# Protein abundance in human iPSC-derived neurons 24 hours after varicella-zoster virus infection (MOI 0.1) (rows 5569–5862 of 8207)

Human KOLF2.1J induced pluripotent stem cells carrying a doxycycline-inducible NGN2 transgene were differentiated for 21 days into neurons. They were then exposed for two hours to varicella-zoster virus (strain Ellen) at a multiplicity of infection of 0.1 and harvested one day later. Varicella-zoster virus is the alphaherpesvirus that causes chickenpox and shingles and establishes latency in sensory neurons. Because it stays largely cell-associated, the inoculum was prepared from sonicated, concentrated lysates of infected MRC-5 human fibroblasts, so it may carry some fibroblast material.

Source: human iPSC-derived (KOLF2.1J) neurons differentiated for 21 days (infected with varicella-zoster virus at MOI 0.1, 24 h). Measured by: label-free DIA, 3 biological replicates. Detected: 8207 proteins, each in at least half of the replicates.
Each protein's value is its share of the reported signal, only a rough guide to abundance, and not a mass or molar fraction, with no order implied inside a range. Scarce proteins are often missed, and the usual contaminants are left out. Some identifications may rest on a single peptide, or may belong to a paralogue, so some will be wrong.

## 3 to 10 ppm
* Acetylcholinesterase (ACHE)
* Aminoacylase-1 (ACY1)
* Adenylate cyclase type 5 (ADCY5)
* 1-acyl-sn-glycerol-3-phosphate acyltransferase gamma (AGPAT3)
* Adenylate kinase isoenzyme 6 (AK6)
* A-kinase anchor protein 13 (AKAP13)
* A-kinase anchor protein 6 (AKAP6)
* RAC-beta serine/threonine-protein kinase (AKT2)
* Anoctamin-6 (ANO6)
* AP-4 complex subunit beta-1 (AP4B1)
* AP-4 complex subunit mu-1 (AP4M1)
* Gamma-secretase subunit APH-1A (APH1A)
* Rho guanine nucleotide exchange factor 16 (ARHGEF16)
* Armadillo repeat-containing protein 5 (ARMC5)
* Arylsulfatase F (ARSF)
* Ankyrin repeat and SOCS box protein 3 (ASB3)
* ATPase family AAA domain-containing protein 2B (ATAD2B)
* All-trans retinoic acid-induced differentiation factor (ATRAID)
* BPTF-associated chromatin complex component 1 (BACC1)
* BAG family molecular chaperone regulator 2 (BAG2)
* Pre-mRNA-splicing factor SPF27 (BCAS2)
* B-cell CLL/lymphoma 7 protein family member C (BCL7C)
* Beclin-1 (BECN1)
* BEN domain-containing protein 3 (BEND3)
* BH3-interacting domain death agonist (BID)
* Bromodomain-containing protein 1 (BRD1)
* Membrane protein BRI3 (BRI3)
* Breast cancer metastasis-suppressor 1-like protein (BRMS1L)
* Ashwin (C2orf49)
* Uncharacterized protein C3orf38 (C3orf38)
* Complement C4-A (C4A/C4B)
* CDK5 and ABL1 enzyme substrate 2 (CABLES2)
* Coiled-coil and C2 domain-containing protein 1B (CC2D1B)
* Coiled-coil domain-containing protein 12 (CCDC12)
* Coiled-coil domain-containing protein 25 (CCDC25)
* CD2 antigen cytoplasmic tail-binding protein 2 (CD2BP2)
* Hsp90 co-chaperone Cdc37-like 1 (CDC37L1)
* Cadherin-7 (CDH7)
* Histone H3-like centromeric protein A (CENPA)
* Chondrolectin (CHODL)
* Protein CLEC16A (CLEC16A)
* Battenin (CLN3)
* Carboxymethylenebutenolidase homolog (CMBL)
* CCR4-NOT transcription complex subunit 4 (CNOT4)
* Conserved oligomeric Golgi complex subunit 7 (COG7)
* Collagen alpha-3(VI) chain (COL6A3)
* COMM domain-containing protein 10 (COMMD10)
* COMM domain-containing protein 9 (COMMD9)
* Coenzyme Q-binding protein COQ10 homolog A, mitochondrial (COQ10A)
* Atypical kinase COQ8B, mitochondrial (COQ8B)
* Cytoplasmic polyadenylation element-binding protein 3 (CPEB3)
* Carboxypeptidase Q (CPQ)
* Ceramide-1-phosphate transfer protein (CPTP)
* Protein CASP (CUX1)
* Neuferricin (CYB5D2)
* NADH-cytochrome b5 reductase 2 (CYB5R2)
* DDB1- and CUL4-associated factor 8 (DCAF8)
* Deoxycytidylate deaminase (DCTD)
* Probable ATP-dependent RNA helicase DDX10 (DDX10)
* Peroxisomal 2,4-dienoyl-CoA reductase [(3E)-enoyl-CoA-producing] (DECR2)
* DENN domain-containing protein 2A (DENND2A)
* DENN domain-containing protein 5B (DENND5B)
* Deubiquitinase DESI2 (DESI2)
* Diacylglycerol kinase zeta (DGKZ)
* ATP-dependent RNA helicase DHX8 (DHX8)
* Divergent protein kinase domain 1B (DIPK1B)
* Delta-like protein 3 (DLL3)
* Dystrophin (DMD)
* Dynein axonemal assembly factor 5 (DNAAF5)
* Dolichol kinase (DOLK)
* Dipeptidyl peptidase 8 (DPP8)
* Protein dpy-30 homolog (DPY30)
* Endothelin-converting enzyme 1 (ECE1)
* EEF1A lysine methyltransferase 1 (EEF1AKMT1)
* EEIG family member 2 (EEIG2)
* Histone-lysine N-methyltransferase EHMT1 (EHMT1)
* Ectonucleoside triphosphate diphosphohydrolase 4 (ENTPD4)
* Endothelial PAS domain-containing protein 1 (EPAS1)
* Exosome complex component RRP40 (EXOSC3)
* Fumarylacetoacetase (FAH)
* Protein FAM151B (FAM151B)
* rRNA-processing protein FCF1 homolog (FCF1)
* Fibroblast growth factor 12 (FGF12)
* Fibroblast growth factor 2 (FGF2)
* Four and a half LIM domains protein 3 (FHL3)
* Fibronectin type III domain-containing protein 10 (FNDC10)
* Forkhead box protein K2 (FOXK2)
* Plasma alpha-L-fucosidase (FUCA2)
* Gem-associated protein 6 (GEMIN6)
* mRNA export factor GLE1 (GLE1)
* Glutaredoxin-1 (GLRX)
* Glycosyltransferase 8 domain-containing protein 1 (GLT8D1)
* Guanine nucleotide-binding protein subunit alpha-12 (GNA12)
* Guanine nucleotide-binding protein-like 3-like protein (GNL3L)
* Golgin subfamily A member 8B (GOLGA8B/GOLGA8A)
* Growth factor receptor-bound protein 10 (GRB10)
* Gremlin-1 (GREM1)
* GTP-binding protein 10 (GTPBP10)
* Beta-glucuronidase (GUSB)
* E3 ubiquitin-protein ligase HACE1 (HACE1)
* Potassium/sodium hyperpolarization-activated cyclic nucleotide-gated channel 2 (HCN2)
* Histone deacetylase 5 (HDAC5)
* Headcase protein homolog (HECA)
* Hypermethylated in cancer 2 protein (HIC2)
* 3-hydroxy-3-methylglutaryl-coenzyme A reductase (HMGCR)
* BLOC-2 complex member HPS6 (HPS6)
* Heat shock 70 kDa protein 1B (HSPA1B/HSPA1L/HSPA1A)
* Huntingtin-interacting protein K (HYPK)
* Immunoglobulin superfamily DCC subclass member 3 (IGDCC3)
* Immunoglobulin superfamily member 21 (IGSF21)
* Protein turtle homolog B (IGSF9B)
* Integrator complex subunit 15 (INTS15)
* Integrator complex subunit 2 (INTS2)
* Integrator complex subunit 6 (INTS6)
* Integrator complex subunit 8 (INTS8)
* Integrator complex subunit 9 (INTS9)
* Integrin alpha-6 (ITGA6)
* Histone acetyltransferase KAT2A (KAT2A)
* Kelch repeat and BTB domain-containing protein 7 (KBTBD7)
* G protein-activated inward rectifier potassium channel 4 (KCNJ5/KCNJ3)
* Keratinocyte-associated transmembrane protein 2 (KCT2)
* Dyslexia-associated protein KIAA0319-like protein (KIAA0319L)
* Sickle tail protein homolog (KIAA1217)
* Uncharacterized protein KIAA2013 (KIAA2013)
* Kinesin-like protein KIF26B (KIF26B/KIF26A)
* Kelch domain-containing protein 8A (KLHDC8A)
* Kelch-like protein 11 (KLHL11)
* Kelch-like protein 18 (KLHL18)
* Kelch-like protein 3 (KLHL3)
* Endoribonuclease LACTB2 (LACTB2)
* Laminin subunit alpha-5 (LAMA5)
* LanC-like protein 3 (LANCL3)
* Low-density lipoprotein receptor (LDLR)
* Low-density lipoprotein receptor-related protein 1B (LRP1B)
* Low-density lipoprotein receptor-related protein 8 (LRP8)
* Leucine zipper transcription factor-like protein 1 (LZTFL1)
* Membrane-associated guanylate kinase, WW and PDZ domain-containing protein 3 (MAGI3)
* Mannosyl-oligosaccharide 1,2-alpha-mannosidase IB (MAN1A2)
* Dual specificity mitogen-activated protein kinase kinase 5 (MAP2K5)
* Mitogen-activated protein kinase kinase kinase 4 (MAP3K4)
* Mitogen-activated protein kinase 14 (MAPK14)
* Methyl-CpG-binding domain protein 1 (MBD1)
* Germinal-center associated nuclear protein (MCM3AP)
* Mediator of RNA polymerase II transcription subunit 17 (MED17)
* Protein N-lysine methyltransferase METTL21A (METTL21A)
* E3 ubiquitin-protein ligase MIB1 (MIB1)
* Ubiquitin carboxyl-terminal hydrolase MINDY-2 (MINDY2)
* MORN repeat-containing protein 4 (MORN4)
* MRG/MORF4L-binding protein (MRGBP)
* Large ribosomal subunit protein bL32m (MRPL32)
* Male-specific lethal 1 homolog (MSL1)
* Mitochondrial nucleoid-associated protein 1 (MTNAP1)
* Protein MTSS 2 (MTSS2)
* Major vault protein (MVP)
* N-alpha-acetyltransferase 80 (NAA80)
* N-acylneuraminate-9-phosphatase (NANP)
* Neurocan core protein (NCAN)
* Neuralized-like protein 4 (NEURL4)
* Ephexin-1 (NGEF)
* Na(+)/H(+) exchange regulatory cofactor NHE-RF2 (NHERF2)
* NF-kappa-B-activating protein (NKAP)
* Nucleoside diphosphate kinase 6 (NME6)
* GATOR1 complex protein NPRL3 (NPRL3)
* Nuclear receptor subfamily 2 group C member 2 (NR2C2)
* 5-cytosine rRNA methyltransferase NSUN4 (NSUN4)
* Oxidized purine nucleoside triphosphate hydrolase (NUDT1)
* Tegument protein VP22 (ORF9) from Varicella-zoster virus
* PAN2-PAN3 deadenylation complex subunit PAN3 (PAN3)
* Protocadherin-17 (PCDH17)
* Protocadherin-9 (PCDH9)
* Protocadherin alpha-6 (PCDHA6/PCDHA8)
* Inactive tyrosine-protein kinase PEAK1 (PEAK1)
* Peroxisomal ATPase PEX1 (PEX1)
* Peroxisomal biogenesis factor 3 (PEX3)
* Phosphorylase b kinase gamma catalytic chain, liver/testis isoform (PHKG2)
* Piezo-type mechanosensitive ion channel component 2 (PIEZO2)
* GPI ethanolamine phosphate transferase 2, catalytic subunit (PIGG)
* Phosphatidylinositol 4,5-bisphosphate 3-kinase catalytic subunit beta isoform (PIK3CB)
* 85/88 kDa calcium-independent phospholipase A2 (PLA2G6)
* Pleckstrin homology domain-containing family M member 2 (PLEKHM2)
* Paraneoplastic antigen-like protein 8B (PNMA8B)
* DNA polymerase delta subunit 2 (POLD2)
* DNA-directed RNA polymerase I subunit RPA49 (POLR1E)
* DNA-directed RNA polymerase III subunit RPC3 (POLR3C)
* Protein O-mannosyl-transferase 1 (POMT1)
* Ribonuclease P protein subunit p20 (POP7)
* POU domain, class 4, transcription factor 1 (POU4F1)
* Periphilin-1 (PPHLN1)
* Protein phosphatase 1 regulatory subunit 16A (PPP1R16A)
* Protein phosphatase 1 regulatory subunit 37 (PPP1R37)
* cAMP-dependent protein kinase type I-beta regulatory subunit (PRKAR1B)
* Protein kinase C zeta type (PRKCZ)
* Trypsin-3 (PRSS3)
* PH and SEC7 domain-containing protein 1 (PSD)
* Peptidyl-tRNA hydrolase (PTRH1)
* PWWP domain-containing protein 2A (PWWP2A)
* Peroxidasin homolog (PXDN)
* Glutaminyl-peptide cyclotransferase (QPCT)
* RB-associated KRAB zinc finger protein (RBAK/ZNF22/ZNF605/…)
* RNA binding protein fox-1 homolog 1 (RBFOX1)
* Probable RNA-binding protein 19 (RBM19)
* RNA-binding motif, single-stranded-interacting protein 3 (RBMS3)
* Arginine-glutamic acid dipeptide repeats protein (RERE)
* Rapamycin-insensitive companion of mTOR (RICTOR)
* RAD50-interacting protein 1 (RINT1)
* 2-5A-dependent ribonuclease (RNASEL)
* Rabphilin-3A (RPH3A)
* Ribose-5-phosphate isomerase (RPIA)
* Ribonuclease P protein subunit p25 (RPP25)
* Ribonuclease P protein subunit p38 (RPP38)
* Pseudouridylate synthase RPUSD2 (RPUSD2)
* Serum amyloid A-4 protein (SAA4)
* Protein SAAL1 (SAAL1)
* Sterile alpha motif domain-containing protein 1 (SAMD1)
* Histone deacetylase complex subunit SAP130 (SAP130)
* Septin-10 (SEPTIN10)
* Secretion-regulating guanine nucleotide exchange factor (SERGEF)
* Sestrin-2 (SESN2/SESN3)
* Splicing factor, suppressor of white-apricot homolog (SFSWAP)
* Sideroflexin-2 (SFXN2)
* E3 ubiquitin-protein ligase SH3RF1 (SH3RF1)
* Protein shisa-2 homolog (SHISA2)
* NAD-dependent protein deacetylase sirtuin-1 (SIRT1)
* Sialin (SLC17A5)
* Solute carrier family 25 member 44 (SLC25A44)
* Long-chain fatty acid transport protein 3 (SLC27A3)
* Equilibrative nucleobase transporter 1 (SLC43A3)
* Sodium- and chloride-dependent glycine transporter 1 (SLC6A9)
* SLIT and NTRK-like protein 1 (SLITRK1)
* Small acidic protein (SMAP)
* SWI/SNF-related matrix-associated actin-dependent regulator of chromatin subfamily A-like protein 1 (SMARCAL1)
* SWI/SNF-related matrix-associated actin-dependent regulator of chromatin subfamily D member 2 (SMARCD2)
* Structural maintenance of chromosomes protein 5 (SMC5)
* N-lysine methyltransferase SMYD2 (SMYD2)
* SNF-related serine/threonine-protein kinase (SNRK)
* Sorting nexin-14 (SNX14)
* Sorting nexin-19 (SNX19)
* Transcription factor SOX-11 (SOX11)
* Spermatogenesis-associated protein 2-like protein (SPATA2L)
* SPATS2-like protein (SPATS2L)
* Cytospin-B (SPECC1)
* Msx2-interacting protein (SPEN)
* Spatacsin (SPG11)
* Sushi repeat-containing protein SRPX (SRPX)
* Serine/threonine-protein kinase STK11 (STK11)
* Serine/threonine-protein kinase 33 (STK33)
* Stomatin-like protein 1 (STOML1)
* Protein stum homolog (STUM)
* Syntaxin-binding protein 5-like (STXBP5L)
* Synapse-associated protein 1 (SYAP1)
* Synaptotagmin-6 (SYT6)
* TGF-beta-activated kinase 1 and MAP3K7-binding protein 3 (TAB3)
* Transcriptional adapter 2-beta (TADA2B)
* TAF6-like RNA polymerase II p300/CBP-associated factor-associated factor 65 kDa subunit 6L (TAF6L)
* Protein TASOR 2 (TASOR2)
* TBC1 domain family member 14 (TBC1D14)
* TBC1 domain family member 19 (TBC1D19)
* Transcription elongation factor A protein 2 (TCEA2)
* Transmembrane 9 superfamily member 1 (TM9SF1)
* Osmosensitive cation channel TMEM63C (TMEM63C)
* DNA topoisomerase 3-beta-1 (TOP3B)
* TNF receptor-associated factor 4 (TRAF4)
* TRAF-type zinc finger domain-containing protein 1 (TRAFD1)
* Trafficking kinesin-binding protein 1 (TRAK1)
* E3 ubiquitin-protein ligase TRIM13 (TRIM13)
* tRNA (adenine(58)-N(1))-methyltransferase catalytic subunit TRMT61A (TRMT61A)
* Tetraspanin-4 (TSPAN4)
* Testis-specific Y-encoded protein 8 (TSPY8/TSPY4/TSPY3/…)
* Tetratricopeptide repeat protein 21B (TTC21B)
* TELO2-interacting protein 2 (TTI2)
* Polyglutamylase complex subunit TTLL1 (TTLL1)
* Ubiquitin-protein ligase E3B (UBE3B)
* Netrin receptor UNC5D (UNC5D)
* RING finger protein unkempt homolog (UNK)
* Cytochrome b-c1 complex subunit 10 (UQCR11)
* Unhealthy ribosome biogenesis protein 2 homolog (URB2)
* Ubiquitin carboxyl-terminal hydrolase 25 (USP25)
* VPS9 domain-containing protein 1 (VPS9D1)
* Wings apart-like protein homolog (WAPL)
* WASH complex subunit 3 (WASHC3)
* WD repeat and FYVE domain-containing protein 2 (WDFY2)
* WD repeat-containing protein 19 (WDR19)
* WD repeat-containing protein 55 (WDR55)
* Protein Wiz (WIZ)
* Telomerase Cajal body protein 1 (WRAP53)
* 3'-5' RNA helicase YTHDC2 (YTHDC2)
* Zinc finger and BTB domain-containing protein 10 (ZBTB10)
* Zinc finger CCHC domain-containing protein 8 (ZCCHC8)
* Palmitoyltransferase ZDHHC21 (ZDHHC21)
* AN1-type zinc finger protein 2B (ZFAND2B)
* Zinc finger protein 462 (ZNF462)
* Zinc finger protein 609 (ZNF609)
* Zinc finger protein 629 (ZNF629)
* Zinc finger SWIM domain-containing protein 8 (ZSWIM8)